BcrAD_BadFG domain-containing protein (NAGK) in Canis lupus

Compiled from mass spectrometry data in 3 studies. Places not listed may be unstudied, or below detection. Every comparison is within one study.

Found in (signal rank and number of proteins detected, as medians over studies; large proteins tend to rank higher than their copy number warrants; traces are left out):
• mammary tumor | no. 860 of 2000 (1 study)
• endothelial colony-forming cells | no. 1900 of 7200 (1 study)

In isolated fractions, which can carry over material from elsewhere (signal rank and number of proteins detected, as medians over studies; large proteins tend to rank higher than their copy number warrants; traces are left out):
• jejunum, mucus | no. 1000 of 3500 (1 study)